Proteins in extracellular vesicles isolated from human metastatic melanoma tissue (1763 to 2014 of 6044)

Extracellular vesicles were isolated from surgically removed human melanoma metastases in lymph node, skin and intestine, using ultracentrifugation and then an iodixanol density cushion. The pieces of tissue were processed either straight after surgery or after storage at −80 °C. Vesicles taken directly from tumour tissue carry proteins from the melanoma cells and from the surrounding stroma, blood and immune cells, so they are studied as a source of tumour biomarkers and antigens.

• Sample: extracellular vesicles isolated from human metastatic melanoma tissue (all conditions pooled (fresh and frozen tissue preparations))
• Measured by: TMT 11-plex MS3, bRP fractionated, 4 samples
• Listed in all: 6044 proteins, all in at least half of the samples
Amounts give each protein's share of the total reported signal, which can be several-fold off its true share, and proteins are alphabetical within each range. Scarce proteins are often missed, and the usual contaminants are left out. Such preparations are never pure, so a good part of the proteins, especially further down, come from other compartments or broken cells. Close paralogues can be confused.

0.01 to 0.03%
Gene	Protein name	Usual location
AASS	Alpha-aminoadipic semialdehyde synthase, mitochondrial	mitochondrion
ABCB8	Mitochondrial potassium channel ATP-binding subunit	mitochondrion
ABCC5	ATP-binding cassette sub-family C member 5	basolateral cell membrane and Golgi
ABCF3	ATP-binding cassette sub-family F member 3	
ABHD17B	Alpha/beta hydrolase domain-containing protein 17B	cell membrane and recycling endosome membrane
ACACA	Acetyl-CoA carboxylase 1	cytoplasm and cytosol
ACAD10	Acyl-CoA dehydrogenase family member 10	
ACBD3	Golgi resident protein GCP60	Golgi and mitochondrion
ACOT8	Acyl-coenzyme A thioesterase 8	peroxisome
ACSS1	Acetyl-coenzyme A synthetase 2-like, mitochondrial	mitochondrion
ADAM9	Disintegrin and metalloproteinase domain-containing protein 9	cell membrane and secreted
AGTRAP	Type-1 angiotensin II receptor-associated protein	endoplasmic reticulum and Golgi
AK3	GTP:AMP phosphotransferase AK3, mitochondrial	mitochondrion
AKT1	RAC-alpha serine/threonine-protein kinase	cytoplasm and nucleus
ARAP1	Arf-GAP with Rho-GAP domain, ANK repeat and PH domain-containing protein 1	cytoplasm and Golgi
ARL2	ADP-ribosylation factor-like protein 2	mitochondrion and cytoplasm
ARSD	Arylsulfatase D	lysosome
ATG7	Ubiquitin-like modifier-activating enzyme ATG7	cytoplasm and preautophagosomal structure
ATP11B	Phospholipid-transporting ATPase IF	recycling endosome membrane and early endosome
ATP13A2	Polyamine-transporting ATPase 13A2	lysosome and late endosome membrane
ATP8B2	Phospholipid-transporting ATPase ID	cell membrane and endoplasmic reticulum
B4GALT7	Beta-1,4-galactosyltransferase 7	Golgi
BCAM	Basal cell adhesion molecule	cell membrane
BCKDHA	2-oxoisovalerate dehydrogenase subunit alpha, mitochondrial	mitochondrion
BCS1L	Mitochondrial chaperone BCS1	mitochondrion
BNIP1	Vesicle transport protein SEC20	endoplasmic reticulum and mitochondrion
BROX	BRO1 domain-containing protein BROX	nucleus
BUB3	Mitotic checkpoint protein BUB3	nucleus and chromosome
BYSL	Bystin	cytoplasm and nucleus
C1QBP	Complement component 1 Q subcomponent-binding protein, mitochondrial	mitochondrion and nucleus
CALM1	Calmodulin-1	cytoplasm and cytoskeleton
CAPRIN1	Caprin-1	cytoplasm and cytoplasmic ribonucleoprotein granule
CDIPT	CDP-diacylglycerol--inositol 3-phosphatidyltransferase	endoplasmic reticulum and cell membrane
CERS5	Ceramide synthase 5	endoplasmic reticulum
CES1	Liver carboxylesterase 1	endoplasmic reticulum and cytoplasm
CHMP5	Charged multivesicular body protein 5	cytoplasm and cytosol
CHSY3	Chondroitin sulfate synthase 3	Golgi
CLIC1	Chloride intracellular channel protein 1	nucleus and cytoplasm
CNTNAP1	Contactin-associated protein 1	membrane and cell junction
COG5	Conserved oligomeric Golgi complex subunit 5	cytoplasm and cytosol
COL5A2	Collagen alpha-2(V) chain	secreted and extracellular space
COPS4	COP9 signalosome complex subunit 4	cytoplasm and nucleus
CORO1A	Coronin-1A	cytoplasm and cytoskeleton
CPQ	Carboxypeptidase Q	endoplasmic reticulum and Golgi
CPSF7	Cleavage and polyadenylation specificity factor subunit 7	nucleus and cytoplasm
CSTF3	Cleavage stimulation factor subunit 3	nucleus
CTHRC1	Collagen triple helix repeat-containing protein 1	secreted and extracellular space
DCAKD	Dephospho-CoA kinase domain-containing protein	
DDX47	Probable ATP-dependent RNA helicase DDX47	nucleus and nucleolus
DECR2	Peroxisomal 2,4-dienoyl-CoA reductase [(3E)-enoyl-CoA-producing]	peroxisome
DMXL1	DmX-like protein 1	
DPP7	Dipeptidyl peptidase 2	lysosome and cytoplasmic vesicle
DYNC1I2	Cytoplasmic dynein 1 intermediate chain 2	cytoplasm and cytoskeleton
EED	Polycomb protein EED	nucleus and chromosome
EHD2	EH domain-containing protein 2	cell membrane and membrane
EIF2AK2	Interferon-induced, double-stranded RNA-activated protein kinase	cytoplasm and nucleus
EIF2S2	Eukaryotic translation initiation factor 2 subunit 2	cytoplasm and cytosol
EIF3D	Eukaryotic translation initiation factor 3 subunit D	cytoplasm
EIF4G3	Eukaryotic translation initiation factor 4 gamma 3	
ELAVL1	ELAV-like protein 1	cytoplasm and nucleus
ELMOD2	ELMO domain-containing protein 2	
ENTPD6	Ectonucleoside triphosphate diphosphohydrolase 6	Golgi and secreted
EXOC6B	Exocyst complex component 6B	
F2	Prothrombin	secreted and extracellular space
FABP3	Fatty acid-binding protein, heart	cytoplasm
FABP5	Fatty acid-binding protein 5	cytoplasm and nucleus
FAM210B	Protein FAM210B, mitochondrial	mitochondrion
FARSA	Phenylalanine--tRNA ligase alpha subunit	cytoplasm
FCER1G	High affinity immunoglobulin epsilon receptor subunit gamma	cell membrane
FKBP3	Peptidyl-prolyl cis-trans isomerase FKBP3	nucleus
FLT1	Vascular endothelial growth factor receptor 1	cell membrane and endosome
FTSJ3	pre-rRNA 2'-O-ribose RNA methyltransferase FTSJ3	nucleus and nucleolus
GBE1	1,4-alpha-glucan-branching enzyme	
GET1	Guided entry of tail-anchored proteins factor 1	endoplasmic reticulum
GHDC	GH3 domain-containing protein	endoplasmic reticulum and nucleus
GJA1	Gap junction alpha-1 protein	cell membrane and cell junction
GLRX3	Glutaredoxin-3	cytoplasm and cytosol
GMPS	GMP synthase [glutamine-hydrolyzing]	cytoplasm and cytosol
GORASP2	Golgi reassembly-stacking protein 2	Golgi and endoplasmic reticulum
GRAMD4	GRAM domain-containing protein 4	mitochondrion and endoplasmic reticulum
GRSF1	G-rich sequence factor 1	mitochondrion and cytoplasm
GSR	Glutathione reductase, mitochondrial	mitochondrion and cytoplasm
GSS	Glutathione synthetase	
GTF2H4	General transcription factor IIH subunit 4	nucleus
GYPC	Glycophorin-C	cell membrane
HABP2	Factor VII-activating protease	secreted
HACD2	Very-long-chain (3R)-3-hydroxyacyl-CoA dehydratase 2	endoplasmic reticulum
HACL1	2-hydroxyacyl-CoA lyase 1	peroxisome
HCCS	Holocytochrome c-type synthase	mitochondrion and membrane
HDHD5	Haloacid dehalogenase-like hydrolase domain-containing 5	
HECTD1	E3 ubiquitin-protein ligase HECTD1	
HECTD3	E3 ubiquitin-protein ligase HECTD3	cytoplasm and perinuclear region
HHATL	Protein-cysteine N-palmitoyltransferase HHAT-like protein	endoplasmic reticulum
HLA-DPA1	HLA class II histocompatibility antigen, DP alpha 1 chain	cell membrane and endoplasmic reticulum
HNMT	Histamine N-methyltransferase	cytoplasm
HNRNPA1	Heterogeneous nuclear ribonucleoprotein A1	nucleus and cytoplasm
HNRNPC	Heterogeneous nuclear ribonucleoproteins C1/C2	nucleus
HNRNPH1	Heterogeneous nuclear ribonucleoprotein H	nucleus and nucleoplasm
HPCAL1	Hippocalcin-like protein 1	membrane
HSPA2	Heat shock-related 70 kDa protein 2	cytoplasm and cytoskeleton
IDH3G	Isocitrate dehydrogenase [NAD] subunit gamma, mitochondrial	mitochondrion
ILKAP	Integrin-linked kinase-associated serine/threonine phosphatase 2C	cytoplasm
ITGA4	Integrin alpha-4	membrane
ITIH4	Inter-alpha-trypsin inhibitor heavy chain H4	secreted
KHSRP	Far upstream element-binding protein 2	nucleus and cytoplasm
KIRREL1	Kin of IRRE-like protein 1	cell membrane
KNTC1	Kinetochore-associated protein 1	cytoplasm and nucleus
LMNB1	Lamin-B1	nucleus
LYPLAL1	Lysophospholipase-like protein 1	cytoplasm and cytosol
MAPK3	Mitogen-activated protein kinase 3	cytoplasm and nucleus
MCAT	Malonyl-CoA-acyl carrier protein transacylase, mitochondrial	mitochondrion
MCCC1	Methylcrotonoyl-CoA carboxylase subunit alpha, mitochondrial	mitochondrion
METTL17	Ribosome assembly protein METTL17, mitochondrial	mitochondrion
MFN2	Mitofusin-2	mitochondrion
MICOS13	MICOS complex subunit MIC13	mitochondrion
MON2	Protein MON2 homolog	early endosome membrane
MRPL19	Large ribosomal subunit protein bL19m	mitochondrion
MRPL39	Large ribosomal subunit protein mL39	mitochondrion
MRPS22	Small ribosomal subunit protein mS22	mitochondrion
MRPS34	Small ribosomal subunit protein mS34	mitochondrion
MTFP1	Mitochondrial fission process protein 1	mitochondrion
MTIF2	Translation initiation factor IF-2, mitochondrial	mitochondrion
MYO1G	Unconventional myosin-Ig	cell membrane and cell projection
NANS	N-acetylneuraminate-9-phosphate synthase	
NAP1L1	Nucleosome assembly protein 1-like 1	nucleus and melanosome
NAP1L4	Nucleosome assembly protein 1-like 4	nucleus and cytoplasm
NDUFA6	NADH dehydrogenase [ubiquinone] 1 alpha subcomplex subunit 6	mitochondrion
NDUFS4	NADH dehydrogenase [ubiquinone] iron-sulfur protein 4, mitochondrial	mitochondrion
NECTIN2	Nectin-2	cell membrane
NEDD4L	E3 ubiquitin-protein ligase NEDD4-like	cytoplasm and Golgi
NEMF	Ribosome quality control complex subunit NEMF	cytoplasm and cytosol
NIBAN1	Protein Niban 1	cytoplasm and membrane
NID1	Nidogen-1	secreted and extracellular space
NIT2	Omega-amidase NIT2	cytoplasm
NMD3	60S ribosomal export protein NMD3	cytoplasm and nucleus
NOL11	Nucleolar protein 11	nucleus and nucleolus
NOMO1	BOS complex subunit NOMO1	endoplasmic reticulum
NQO1	NAD(P)H dehydrogenase [quinone] 1	cytoplasm and cytosol
NRM	Nurim	nucleus
NUP107	Nuclear pore complex protein Nup107	nucleus and nuclear pore complex
NUP160	Nuclear pore complex protein Nup160	nucleus and nuclear pore complex
PARP9	Protein mono-ADP-ribosyltransferase PARP9	cytoplasm and cytosol
PDHX	Pyruvate dehydrogenase protein X component, mitochondrial	mitochondrion
PDP1	[Pyruvate dehydrogenase [acetyl-transferring]]-phosphatase 1, mitochondrial	mitochondrion
PFKFB2	6-phosphofructo-2-kinase/fructose-2,6-bisphosphatase 2	
PGLS	6-phosphogluconolactonase	cytoplasm
PIGO	GPI ethanolamine phosphate transferase 3, catalytic subunit	endoplasmic reticulum
PIK3C3	Phosphatidylinositol 3-kinase catalytic subunit type 3	midbody and late endosome
PIK3CD	Phosphatidylinositol 4,5-bisphosphate 3-kinase catalytic subunit delta isoform	cytoplasm
PKN1	Serine/threonine-protein kinase N1	cytoplasm and nucleus
PLA2G4C	Cytosolic phospholipase A2 gamma	cell membrane and endoplasmic reticulum
PLGRKT	Plasminogen receptor (KT)	cell membrane
PLXNB1	Plexin-B1	cell membrane and secreted
PML	Protein PML	nucleus and nucleoplasm
PMPCB	Mitochondrial-processing peptidase subunit beta	mitochondrion
POLR1B	DNA-directed RNA polymerase I subunit RPA2	nucleus and nucleolus
PPAN	Suppressor of SWI4 1 homolog	nucleus and nucleolus
PPT1	Palmitoyl-protein thioesterase 1	lysosome and secreted
PRDX3	Thioredoxin-dependent peroxide reductase, mitochondrial	mitochondrion and cytoplasm
PRMT1	Protein arginine N-methyltransferase 1	nucleus and nucleoplasm
PSMA6	Proteasome subunit alpha type-6	cytoplasm and nucleus
PSMB5	Proteasome subunit beta type-5	cytoplasm and nucleus
PTGES2	Prostaglandin E synthase 2	Golgi and cytoplasm
PTGS1	Prostaglandin G/H synthase 1	microsome membrane and endoplasmic reticulum
PTK2	Focal adhesion kinase 1	cell junction and focal adhesion
PTPRZ1	Receptor-type tyrosine-protein phosphatase zeta	cell membrane and secreted
PUF60	Poly(U)-binding-splicing factor PUF60	nucleus
PUS1	Pseudouridylate synthase 1 homolog	mitochondrion and nucleus
QPRT	Nicotinate-nucleotide pyrophosphorylase [carboxylating]	
QSOX1	Sulfhydryl oxidase 1	Golgi and secreted
RAB3GAP1	Rab3 GTPase-activating protein catalytic subunit	cytoplasm and endoplasmic reticulum
RAB3GAP2	Rab3 GTPase-activating protein non-catalytic subunit	cytoplasm and endoplasmic reticulum
RALY	RNA-binding protein Raly	nucleus
RANBP2	E3 SUMO-protein ligase RanBP2	nucleus and nuclear pore complex
RANBP6	Ran-binding protein 6	cytoplasm and nucleus
RAP2A	Ras-related protein Rap-2a	midbody and cell projection
RCN1	Reticulocalbin-1	endoplasmic reticulum
RENBP	N-acylglucosamine 2-epimerase	
RHBDF1	Inactive rhomboid protein 1	endoplasmic reticulum and Golgi
RNASET2	Ribonuclease T2	secreted and lysosome
RPL29	Large ribosomal subunit protein eL29	cytoplasm
RPLP2	Large ribosomal subunit protein P2	
RPS23	Small ribosomal subunit protein uS12	cytoplasm and cytosol
RPTOR	Regulatory-associated protein of mTOR	lysosome and cytoplasm
RXYLT1	Ribitol-5-phosphate xylosyltransferase 1	Golgi
S100A4	Protein S100-A4	secreted and nucleus
SARS2	Serine--tRNA ligase, mitochondrial	mitochondrion
SBF1	Myotubularin-related protein 5	cytoplasm and perinuclear region
SCO2	Protein SCO2 homolog, mitochondrial	mitochondrion
SELENBP1	Methanethiol oxidase	nucleus and cytoplasm
SERINC3	Serine incorporator 3	cell membrane and Golgi
SERPINA3	Alpha-1-antichymotrypsin	secreted
SF3B2	Splicing factor 3B subunit 2	nucleus
SIDT2	SID1 transmembrane family member 2	lysosome and cell membrane
SIGMAR1	Sigma non-opioid intracellular receptor 1	nucleus and cytoplasmic vesicle
SLC25A20	Mitochondrial carnitine/acylcarnitine carrier protein	mitochondrion
SLC25A22	Mitochondrial glutamate carrier 1	mitochondrion
SLC27A3	Long-chain fatty acid transport protein 3	mitochondrion
SLC66A2	Solute carrier family 66 member 2	membrane
SNX1	Sorting nexin-1	endosome membrane and Golgi
SNX18	Sorting nexin-18	endomembrane system and endosome membrane
SOD1	Superoxide dismutase [Cu-Zn]	cytoplasm and nucleus
SRPK2	SRSF protein kinase 2	cytoplasm and nucleus
SRRT	Serrate RNA effector molecule homolog	nucleus and nucleoplasm
SSRP1	FACT complex subunit SSRP1	nucleus and nucleolus
STEAP4	Metalloreductase STEAP4	cell membrane and Golgi
STX5	Syntaxin-5	endoplasmic reticulum and Golgi
STX8	Syntaxin-8	membrane
STXBP2	Syntaxin-binding protein 2	
SUCLA2	Succinate--CoA ligase [ADP-forming] subunit beta, mitochondrial	mitochondrion
SURF4	Surfeit locus protein 4	endoplasmic reticulum and Golgi
TBL3	Transducin beta-like protein 3	nucleus and nucleolus
TELO2	Telomere length regulation protein TEL2 homolog	cytoplasm and membrane
TFAM	Transcription factor A, mitochondrial	mitochondrion
TGM2	Protein-glutamine gamma-glutamyltransferase 2	cytoplasm and cytosol
THBS1	Thrombospondin-1	secreted and cell surface
TMCO1	Calcium load-activated calcium channel	endoplasmic reticulum and Golgi
TMED1	Transmembrane emp24 domain-containing protein 1	cell membrane and endoplasmic reticulum
TMEM161B	Transmembrane protein 161B	cell membrane
TMEM165	Putative divalent cation/proton antiporter TMEM165	Golgi
TMEM175	Endosomal/lysosomal proton channel TMEM175	endosome membrane and lysosome
TMEM201	Transmembrane protein 201	nucleus and cytoplasm
TMEM68	DGAT1/2-independent enzyme synthesizing storage lipids	endoplasmic reticulum
TOMM22	Mitochondrial import receptor subunit TOM22 homolog	mitochondrion
TPM4	Tropomyosin alpha-4 chain	cytoplasm and cytoskeleton
TRIO	Triple functional domain protein	cytoplasm and cell projection
TRMT61A	tRNA (adenine(58)-N(1))-methyltransferase catalytic subunit TRMT61A	nucleus
TSC2	Tuberin	lysosome and cytoplasm
TSNAX	Translin-associated protein X	cytoplasm and perinuclear region
TXLNA	Alpha-taxilin	
TXNRD1	Thioredoxin reductase 1, cytoplasmic	cytoplasm and nucleus
UBE4A	Ubiquitin conjugation factor E4 A	cytoplasm
UCHL1	Ubiquitin carboxyl-terminal hydrolase isozyme L1	cytoplasm and endoplasmic reticulum
UCHL5	Ubiquitin carboxyl-terminal hydrolase isozyme L5	cytoplasm and nucleus
UFSP2	Ufm1-specific protease 2	endoplasmic reticulum and cytoplasm
UTP15	U3 small nucleolar RNA-associated protein 15 homolog	nucleus and nucleolus
UTP18	U3 small nucleolar RNA-associated protein 18 homolog	nucleus and nucleolus
UTP4	U3 small nucleolar RNA-associated protein 4 homolog	nucleus and nucleolus
VAPB	Vesicle-associated membrane protein-associated protein B/C	endoplasmic reticulum
VCAN	Versican core protein	secreted and extracellular space
VKORC1	Vitamin K epoxide reductase complex subunit 1	endoplasmic reticulum
VKORC1L1	Vitamin K epoxide reductase complex subunit 1-like protein 1	endoplasmic reticulum
VPS29	Vacuolar protein sorting-associated protein 29	cytoplasm and membrane
VPS45	Vacuolar protein sorting-associated protein 45	Golgi and endosome membrane
WARS2	Tryptophan--tRNA ligase, mitochondrial	mitochondrion
WDR48	WD repeat-containing protein 48	nucleus and cytoplasm
XPNPEP1	Xaa-Pro aminopeptidase 1	cytoplasm and cytosol
XRN1	5'-3' exoribonuclease 1	cytoplasm
XXYLT1	Xyloside xylosyltransferase 1	endoplasmic reticulum
ZC3H7B	Zinc finger CCCH domain-containing protein 7B	nucleus
ZDHHC13	Palmitoyltransferase ZDHHC13	Golgi and cytoplasmic vesicle membrane
ZNFX1	NFX1-type zinc finger-containing protein 1	mitochondrion and cytoplasm